PUF60 Poly(U) binding splicing factor 60 in Gallus gallus

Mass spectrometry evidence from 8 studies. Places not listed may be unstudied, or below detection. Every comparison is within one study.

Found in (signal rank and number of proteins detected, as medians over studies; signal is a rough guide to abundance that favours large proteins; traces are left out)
- bursa of Fabricius (Gallus gallus with Reticuloendotheliosis virus) — no. 480 of 5600 (1 study)
- DT40 cells — no. 480 of 5100 (2 studies, 380 to 590)
- midbrain — no. 600 of 5800 (1 study)
- brain — no. 890 of 6300 (1 study)
- embryonic fibroblasts — no. 830 of 2300 (1 study)
- liver — no. 1700 of 5300 (1 study)

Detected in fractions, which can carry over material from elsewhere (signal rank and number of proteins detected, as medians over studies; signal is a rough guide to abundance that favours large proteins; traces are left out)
- DT40 cells, chromatin — no. 270 of 4200 (1 study)

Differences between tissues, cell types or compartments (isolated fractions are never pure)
- migrasomes (collagen) vs cell body [Gallus gallus embryo cells]: 2-fold lower (n=3)
- migrasomes (trypsin) vs cell body [Gallus gallus embryo cells]: 1.8-fold lower (n=2)